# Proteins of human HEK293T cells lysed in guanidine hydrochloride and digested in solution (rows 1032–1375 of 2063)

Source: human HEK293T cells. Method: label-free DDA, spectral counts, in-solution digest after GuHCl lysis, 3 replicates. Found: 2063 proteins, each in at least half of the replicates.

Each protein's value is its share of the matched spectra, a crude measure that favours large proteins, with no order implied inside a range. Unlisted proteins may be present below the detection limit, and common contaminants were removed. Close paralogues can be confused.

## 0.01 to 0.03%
  AAGAB
  AAMP
  ABRACL
  ACBD3
  ADD1
  ADRM1
  ADSS2
  AFDN
  AGPS
  AHCTF1
  AIP
  AKAP1
  ALDH7A1
  ALDOC
  ANKHD1
  AP1B1
  APPL1
  ARFGAP1
  ARFGAP2
  ARPC5
  ATOX1
  ATP2B1
  ATP5F1C
  ATP5F1EP2
  ATP5ME
  ATP6V1E1
  ATP6V1G1
  ATXN2
  BAG6
  BAX
  BAZ1A
  BAZ1B
  BCAS2
  BID
  BPNT1
  BRAT1
  BROX
  BTF3L4
  CCDC47
  CD2AP
  CD81
  CDC123
  CDH2
  CDKN2A
  CEBPZ
  CENPV
  CETN2
  CHCHD2
  CHMP1A
  CHMP4B
  CIAPIN1
  CLASP2
  CLIC4
  CLUH
  CNDP2
  CNOT3
  COPS5
  COPS8
  COX6C
  CRK
  CSTF3
  CTCF
  CTSD
  CUL4B
  CUTA
  CWC15
  CYCS
  CYRIB
  DAP3
  DDI2
  DDX20
  DDX47
  DDX6
  DENR
  DLGAP5
  DNAJB11
  DNTTIP2
  DR1
  DRAP1
  DRG1
  DUSP3
  DYNLRB1
  ECH1
  ECI2
  ECPAS
  EIF3L
  EIF4E
  ERO1A
  ERP44
  ETF1
  FAF2
  FAM120A
  FAU
  FERMT2
  FIP1L1
  FKBP10
  FKBP1A
  FLII
  FLOT2
  FTO
  GADD45GIP1
  GALNT2
  GAR1
  GATAD2A
  GCSH
  GDI1
  GEMIN2
  GFM1
  GGA1
  GIGYF2
  GINS3
  GLRX5
  GORASP2
  GPKOW
  GRWD1
  GTF2A1
  GTF2B
  GTF2F2
  GTPBP1
  H1-0
  HAT1
  HBS1L
  HDDC2
  HEATR3
  HEBP2
  HELLS
  HGH1
  HIBADH
  HINT2
  HIP1R
  HK1
  HMGA2
  HMGN3
  HMGN5
  HNRNPUL2
  IGBP1
  IPO7
  IRF2BPL
  IRGQ
  ISOC1
  ITGB1
  KIF4A
  KLC1
  KPNA3
  LAMB1
  LAMTOR5
  LARP4
  LSM6
  LSM8
  LYAR
  MACROH2A2
  MAGED2
  MAP2K1
  MAPRE2
  MCCC2
  MDN1
  MEPCE
  MESD
  METAP1
  MPST
  MRFAP1
  MRI1
  MRPL1
  MRPS28
  MRPS34
  MRPS35
  MRRF
  MRTO4
  MT-CO2
  MT2A
  MTAP
  MTARC1
  NAE1
  NCOA5
  NDUFA5
  NDUFS4
  NDUFV1
  NEDD8
  NELFE
  NENF
  NHERF1
  NHLRC2
  NME1
  NOL7
  NOP14
  NPC2
  NPM3
  NTPCR
  NUBP2
  NUCB1
  NUFIP2
  NUP155
  NUP43
  NUP98
  OGT
  OSBP
  OSTF1
  OTUB1
  OTUD6B
  OXSR1
  PAPSS1
  PCBD1
  PDE12
  PELP1
  PFDN1
  PGLS
  PGRMC2
  PHF5A
  PHPT1
  PICALM
  PNP
  POLE3
  POLE4
  POLR1C
  POLR2A
  POLR2E
  POP1
  PPAT
  PPIG
  PPIH
  PRP4K
  PRPF3
  PRPSAP2
  PRRC2B
  PSMA3
  PSMA4
  PSMB4
  PSMB6
  PSMD1
  PSMD9
  PTMS
  PUM3
  PYCR2
  PYGL
  PYM1
  RAB11B
  RAB2A
  RAB5C
  RAB8A
  RAP1BL
  RAVER1
  RBBP7
  RBM10
  RBM27
  REPS1
  RIOX2
  RNASEH2C
  RPA3
  RPL37
  RPN2
  RPRD1B
  RPS27
  SAAL1
  SAFB2
  SAMHD1
  SAP18
  SAR1A
  SARNP
  SCFD1
  SCOC
  SDHA
  SEC13
  SEC23IP
  SEC24C
  SH3BGRL
  SLC4A1AP
  SLK
  SMAP
  SMNDC1
  SNRPB2
  SNRPE
  SNRPF
  SNX2
  SNX6
  SPC24
  SRP19
  SRPRA
  SRPRB
  SRRM1
  SRSF4
  SRSF5
  SSNA1
  SSR4
  STAM
  STRBP
  STX12
  STX7
  STXBP3
  SUPT6H
  SYMPK
  TBCE
  TIMM50
  TIMM8B
  TIPRL
  TMED10
  TMED9
  TMEM263
  TOM1
  TOMM22
  TP53BP1
  TPRKB
  TRA2A
  TRAFD1
  TRIP12
  TSNAX
  TSR1
  TUBA1A
  TUBB2B
  TUBB4A
  TUBB6
  TXNDC12
  TYMS
  UBA3
  UBA5
  UBA6
  UBAP2
  UBE2C
  UBE2I
  UBE2S
  UBE2V2
  UBR7
  UBXN1
  UFM1
  UMPS
  UNC45A
  UPF3B
  UTRN
  VAMP3
  VDAC3
  VTA1
  WDR36
  WDR43
  WDR77
  YLPM1
  ZC3H11A
  ZC3H18
  ZC3H7B
  ZC3HAV1
  ZCCHC8
  ZMPSTE24
  ZNF207
  ZNF503
  ZNF598
  ZNF638